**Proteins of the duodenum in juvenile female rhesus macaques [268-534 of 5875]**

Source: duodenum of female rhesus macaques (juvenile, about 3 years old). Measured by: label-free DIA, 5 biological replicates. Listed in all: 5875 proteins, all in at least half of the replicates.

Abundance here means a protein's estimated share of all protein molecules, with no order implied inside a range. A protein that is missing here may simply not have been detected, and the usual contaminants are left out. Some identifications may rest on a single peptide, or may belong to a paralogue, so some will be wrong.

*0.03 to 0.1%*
A0A1D5Q0B2
A0A1D5Q0I4
A0A1D5Q4L3
A0A1D5Q5I8
A0A1D5Q690
A0A1D5QF56
A0A1D5QL29
A0A1D5QMG1
A0A1D5QPT2
A0A1D5QSQ7
A0A1D5QW32
A0A1D5QW59
A0A1D5QZ96
A0A1D5R3V0
A0A1D5R456
A0A1D5RFB1
A0A1D5RJF7
A0A1D5RKT6
ACADVL, Very long-chain specific acyl-CoA dehydrogenase, mitochondrial [F7D0Y3]
ACAT1, Acetyl-CoA acetyltransferase, mitochondrial [F6XC62]
ACTN4, Actinin alpha 4 [A0A1D5QZ63]
ACTR3, Actin-related protein 3 [H9FNE9]
AHCY, Adenosylhomocysteinase [H9ES33]
ALDH1A2, Aldehyde dehydrogenase 1 family member A2 [I2CVL1]
ANP32A, Acidic leucine-rich nuclear phosphoprotein 32 family member [G7MY28]
ANXA1, Annexin [F7D2H1]
ANXA11, Annexin [F7G8I3]
ANXA6, Annexin [H9YVM9]
APOA4, Apolipoprotein A-IV [F7FQN6]
ARF1, ADP-ribosylation factor [F7H235]
ARHGDIA, Rho GDP-dissociation inhibitor 1 [H9FB02]
ARHGDIB, Rho GDP dissociation inhibitor beta [G7N6F2]
ASPN, Asporin [G7NF18]
ATP5I, ATP synthase F(0) complex subunit e, mitochondrial [H9FVS9]
ATP5PD, ATP synthase peripheral stalk subunit d, mitochondrial [F6PTU2]
B2M, Beta-2-microglobulin [C1KJY1]
BLVRB, Flavin reductase (NADPH) [G7NLH4]
C9H10orf67, Chromosome 9 C10orf67 homolog [A0A1D5R2S7]
CALM3, EF-hand calcium-binding domain-containing protein 11 [F7F3L5]
CAPZB, F-actin-capping protein subunit beta [H9EPH4]
CAV1, Caveolin-1 [F7C1V2]
CAVIN1, Caveolae associated protein 1 [G7NIL2]
CCT8, T-complex protein 1 subunit theta [G7MN53]
CDC42, Cell division control protein 42 homolog [F7FVX9]
CHGA, Chromogranin-A [H9FPA7]
CLTC, Clathrin heavy chain [A0A1D5R8V0]
CMBL, Carboxymethylenebutenolidase homolog [F7GKB9]
COL4A2, Collagen type IV alpha 2 chain [F6X897]
CPS1, Carbamoyl-phosphate synthase [ammonia], mitochondrial [F7B8D5]
CYB5A, Cytochrome b5 [A0A1D5Q2B7]
DBI, Acyl-CoA-binding protein [A0A1D5QD17]
DHRS1, Dehydrogenase/reductase SDR family member 1 [F6TF03]
DLD, Dihydrolipoyl dehydrogenase [A0A1D5Q7R9]
DLST, Dihydrolipoyllysine-residue succinyltransferase component of 2-oxoglutarate dehydrogenase complex, mitochondrial [F6YI09]
EGK_02949, Calponin-homology (CH) domain-containing protein [G7N3M2]
EGK_05202, Xanthine dehydrogenase/oxidase [G7N9S3]
EGK_05493, C-type lectin domain-containing protein [G7NAG6]
EGK_08760, Amine oxidase [G7NIT9]
EGK_12872, Carboxylic ester hydrolase [G7NQ39]
EGK_13111, Adenine phosphoribosyltransferase [G7NQ89]
EGK_14818, Ribosomal protein [F7AMQ7]
EGK_14943, DNA polymerase eta [G7MPF2]
EGK_16050, Fatty acid-binding protein, intestinal [F7FGH2]
EGK_17229, Calnexin [G7MUJ0]
EGK_18628, Ig-like domain-containing protein [G7MWW2]
EGK_20077, Caspase 7 [G7N159]
EGK_21311, Thymosin beta-4 [G8F1J7]
ELOA, Large ribosomal subunit protein uL5 [A0A1D5Q6E7]
ENO3, Beta-enolase [F7E3W2]
ERP29, Endoplasmic reticulum resident protein 29 [F6QVU7]
ETFA, Electron transfer flavoprotein subunit alpha [F7GP40]
F6S4I0
F6SAK8
F6VC30
F6WPP9
F7AZF0
F7BC73, 15-oxoprostaglandin 13-reductase
F7FCL8
F7FFN3
F7G304
F7G580
FLNB, Filamin B [F6YS66]
FLNC, Filamin C [A0A1D5QPK8]
G7N6Y5, Glycerol-3-phosphate dehydrogenase [NAD(+)]
GDI2, Rab GDP dissociation inhibitor [F6XQP2]
GLUD1, Glutamate dehydrogenase 1, mitochondrial [H9Z7V8]
GNB2, Guanine nucleotide-binding protein G(I)/G(S)/G(T) subunit beta-2 [H9FT58]
GOT1, Aspartate aminotransferase [H9EVG6]
GPI, Glucose-6-phosphate isomerase [F6TLQ6]
GSTM2, Glutathione S-transferase [H9Z841]
H2AZ1, Histone H2A [F7GXJ5]
HADHA, Trifunctional enzyme subunit alpha, mitochondrial [I0FL67]
HBA, Hemoglobin subunit alpha [P63108]
HNRNPA1, Heterogeneous nuclear ribonucleoprotein A1 isoform b [F7HT55]
HNRNPD, Heterogeneous nuclear ribonucleoprotein D0 [F7APH2]
HNRNPDL, Heterogeneous nuclear ribonucleoprotein D-like [H9ESS0]
HNRNPL, Heteroous nuclear ribonucleoprotein L [F7AN89]
HNRNPM, Heterogeneous nuclear ribonucleoprotein M [F6ZI22]
HSPB6, Heat shock protein beta-6 [F6PQ65]
I2CYD2
KATNAL2, Katanin p60 ATPase-containing subunit A-like 2 [F7DD56]
LAP3, Cytosol aminopeptidase [F6TQJ2]
LGALS3, Galectin [F7ETJ8]
LMNB1, Lamin B1 [F6Q273]
LOC706087, 40S ribosomal protein S12 [F7HDP3]
LOC719242, Large ribosomal subunit protein eL20 [F7BSX3]
LTA4H, Leukotriene A(4) hydrolase [I0FLC3]
MAOB, Amine oxidase [F7D3H3]
MGST2, Microsomal glutathione S-transferase 2 [F6RJ20]
MSN, Moesin [F6RKW0]
MZB1, Plasma cell-induced resident endoplasmic reticulum protein [G7MSY0]
NDUFA4, Cytochrome c oxidase subunit NDUFA4 [G7MLT0]
NDUFS1, NADH-ubiquinone oxidoreductase 75 kDa subunit, mitochondrial [A0A1D5Q8E8]
NHERF1, Na(+)/H(+) exchange regulatory cofactor NHE-RF1 [F6TPX1]
PALLD, Palladin [I0FQ44]
PCK2, Phosphoenolpyruvate carboxykinase [GTP], mitochondrial [F7E8L2]
PDHA1, Pyruvate dehydrogenase E1 component subunit alpha [F7HBL8]
PEPD, Xaa-Pro dipeptidase [G7NLG9]
PGM5, Phosphoglucomutase 5 [F7HU87]
PRDX5, Peroxiredoxin-5 [H9H3L9]
PTGES3, Prostaglandin E synthase 3 [A0A1D5Q915]
PYCR3, Elongation factor 1-delta [F7GRR3]
RAB11B, small monomeric GTPase [H9ZFC3]
RAP1B, small monomeric GTPase [A0A1D5QWX3]
RHOA, Ras homolog family member A [G7MIM5]
RPL10, Ribosomal protein L10 [F7GKJ8]
RPL13, 60S ribosomal protein L13 [F7ES75]
RPL14, Large ribosomal subunit protein eL14 [I2CUA4]
RPL29, 60S ribosomal protein L29 [F6QGB0]
RPL30, Large ribosomal subunit protein eL30 [F7GQT7]
RPL35, Large ribosomal subunit protein uL29 [G7NER4]
RPL4, Large ribosomal subunit protein uL4 [F7C322]
RPL7, Large ribosomal subunit protein uL30 [F7DC09]
RPL7A, 60S ribosomal protein L7a [F6ZCN6]
RPLP1, Large ribosomal subunit protein P1 [F6TQ53]
RPN1, Dolichyl-diphosphooligosaccharide--protein glycosyltransferase subunit 1 [F7HFE5]
RPS13, Small ribosomal subunit protein uS15 [F6Y9M4]
RPS16, Small ribosomal subunit protein uS9 [F6T928]
RPS19, Small ribosomal subunit protein eS19 [F6YVX1]
RPS8, 40S ribosomal protein S8 [F7DV33]
RTN4, Reticulon [F6UZQ6]
SND1, Staphylococcal nuclease domain-containing protein [G7MMA3]
SOD2, Superoxide dismutase [Mn], mitochondrial [Q8HXP2]
SRI, Sorcin [A0A1D5Q407]
SRSF1, Serine/arginine-rich splicing factor 1 [F6R520]
STK16, Serine/threonine-protein kinase 16 [F7B0W4]
SUCLG2, Succinate--CoA ligase [GDP-forming] subunit beta, mitochondrial [F6Y3Q6]
TACSTD1, Epithelial cell adhesion molecule [Q1WER1]
TALDO1, Transaldolase [F6QDW4]
TGFBI, Transforming growth factor-beta-induced protein ig-h3 [F6YTU1]
TGM2, Protein-glutamine gamma-glutamyltransferase 2 [F6ZTT6]
TKT, Transketolase [I0FJ64]
UBA1, Ubiquitin-like modifier-activating enzyme 1 [G7NT38]
UBE2N, E2 ubiquitin-conjugating enzyme [A0A1D5QUF9]
UGDH, UDP-glucose 6-dehydrogenase [A0A1D5Q620]
UQCRC2, Ubiquinol-cytochrome c reductase core protein II [F6QWF3]
UQCRQ, Cytochrome b-c1 complex subunit 8 [F6RLW7]
XDH, Xanthine dehydrogenase/oxidase [F6ZX14]
XRCC6, X-ray repair cross-complementing protein 6 [H9ET71]

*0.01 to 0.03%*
A0A1D5Q0H4
A0A1D5Q1G9
A0A1D5Q656
A0A1D5Q8V1
A0A1D5Q9M8
A0A1D5QBS2
A0A1D5QKU8
A0A1D5QMI0
A0A1D5QS65
A0A1D5QT60
A0A1D5QWN7
A0A1D5QWZ3
A0A1D5R045
A0A1D5R1N5
A0A1D5R7T7
A0A1D5R8D1
A0A1D5REY6
A0A1D5RFA2
A0A1D5RJN2
ACO1, Cytoplasmic aconitate hydratase [F7HA06]
AK2, Adenylate kinase 2, mitochondrial [A0A1D5QK39]
ANPEP, Aminopeptidase [F6VKN1]
ANXA4, Annexin [A0A1D5R5Q6]
ARPC4, Actin-related protein 2/3 complex subunit 4 [F7GWC3]
C14H11orf91, CD59 glycoprotein [A0A1D5RK97]
CAPN1, Calpain-1 catalytic subunit [A0A1D5QCJ8]
CCT4, T-complex protein 1 subunit delta [A0A1D5R5Z4]
CCT7, T-complex protein 1 subunit eta [F7FK98]
CFL2, Cofilin-2 [G7MXF7]
CLIC1, Chloride intracellular channel protein [H9EMZ8]
COX6C, Cytochrome c oxidase subunit 6C [F7HLV2]
CROCC, Ciliary rootlet coiled-coil, rootletin [F7F2G6]
CSTB, Cystatin-B [F7DLR1]
DDOST, Dolichyl-diphosphooligosaccharide--protein glycosyltransferase 48 kDa subunit [A0A1D5QM14]
DECR1, 2,4-dienoyl-CoA reductase [(3E)-enoyl-CoA-producing], mitochondrial [A0A1D5RBX4]
DHRS11, Dehydrogenase/reductase SDR family member 11 [F6Y1E5]
DPT, Dermatopontin [G7MF99]
ECI1, Enoyl-CoA delta isomerase 1, mitochondrial [F6QGV0]
EGK_00344, Basement membrane-specific heparan sulfate proteoglycan core protein [G7MHF2]
EGK_04932, Collagen alpha-3(VI) chain [G7N991]
EGK_07308, Protein SET [G7NFR8]
EGK_12206, LIM zinc-binding domain-containing protein [G7MK81]
EGK_12361, NADH dehydrogenase [ubiquinone] 1 beta subcomplex subunit 10 [G7NQT8]
EGK_12957, Peptidase S1 domain-containing protein [G7NQN4]
EGK_14778, Small ribosomal subunit protein uS13 [G7MRP7]
EGK_18824, Glutathione reductase [G7N0U3]
EHD1, EH domain-containing protein 1 [A0A1D5Q525]
EIF5A, Eukaryotic translation initiation factor 5A [A0A1D5Q0G5]
ELAVL1, ELAV-like protein [F7HS28]
F6TSQ5
F6VS17
F6XFK1
F7BSH9
F7FYX9
F7G702
F7G7E5
F7GF13
F7GX08
F7H1H7
F7HH64
FAU, FAU ubiquitin like and ribosomal protein S30 fusion [F6ZWF5]
FBLL1, Fibrillarin like 1 [F7ED78]
FKBP2, peptidylprolyl isomerase [A0A1D5QSN2]
G7MS41
GALM, Aldose 1-epimerase [F7GQT3]
GFPT1, Glutamine--fructose-6-phosphate aminotransferase [isomerizing] 1 [F6TDC4]
HNRNPUL2, Heterogeneous nuclear ribonucleoprotein U-like protein 2 [H9YV99]
HSD17B4, Peroxisomal multifunctional enzyme type 2 [H9Z8E0]
I0FHL1
I2CTI4
ILF2, Interleukin enhancer-binding factor 2 [F7HGD2]
ITGB1, Integrin beta [F7EUS3]
LASP1, LIM and SH3 domain protein 1 [F7CPT5]
LGALS17C, Galectin [C4XVA1]
LOC696134, Uncharacterized protein [A0A1D5QRZ8]
LOC720791, Ribonuclease inhibitor [F7CA88]
LOC722929, Tubulin beta chain [F7HTD6]
LRPPRC, Leucine-rich PPR motif-containing protein, mitochondrial [H9FNG0]
MACROH2A1, MacroH2A.1 histone [F7BA25]
MYH14, Myosin heavy chain 14 [F7BS31]
NACA, Nascent polypeptide associated complex subunit alpha [A0A1D5QEZ4]
NACAD, NAC alpha domain containing [A0A1D5QZG9]
NDUFV2, NADH dehydrogenase [ubiquinone] flavoprotein 2, mitochondrial [F7HLZ3]
NONO, Non-POU domain-containing octamer-binding protein [G7NRV6]
NQO1, NAD(P)H dehydrogenase [quinone] 1 [A0A1D5QSF4]
PA2G4, Proliferation-associated protein 2G4 [I0FGA6]
PDLIM1, PDZ and LIM domain 1 [F6YRD0]
PGD, 6-phosphogluconate dehydrogenase, decarboxylating [H9FVT4]
PLEC, Plectin [F6X5W2]
PPP1CA, Serine/threonine-protein phosphatase [F7GWK7]
PPP2CB, Serine/threonine-protein phosphatase [F7HSM1]
PTMS, Parathymosin [A0A1D5R9J3]
RAB35, Ras-related protein Rab-35 [H9EPF1]
RAB7A, Ras-related protein Rab-7a [G7N7V5]
RNASE3, Eosinophil cationic protein [F7GKX7]
RPL23, Large ribosomal subunit protein uL14 [A0A1D5R3G7]
RPL3, 60S ribosomal protein L3 [F6R318]
RPL38, Large ribosomal subunit protein eL38 [G7NGL5]
SDHB, Succinate dehydrogenase [ubiquinone] iron-sulfur subunit, mitochondrial [A0A1D5QLV3]
SLC25A10, Mitochondrial dicarboxylate carrier [F7H0R4]
SLC25A4, ADP/ATP translocase [F6QA37]
SPINK1, Serine peptidase inhibitor Kazal type 1 [F7HE31]
ST13, ST13 Hsp70 interacting protein [F6T7N7]
STIP1, Stress-induced-phosphoprotein 1 [H9FP55]
UGT1A1, UDP-glucuronosyltransferase [F7GW18]
UMPS, Uridine 5'-monophosphate synthase [F7H6L5]
VDAC3, Non-selective voltage-gated ion channel VDAC3 [H9EMH4]
YWHAG, 14-3-3 protein gamma [F6XLR8]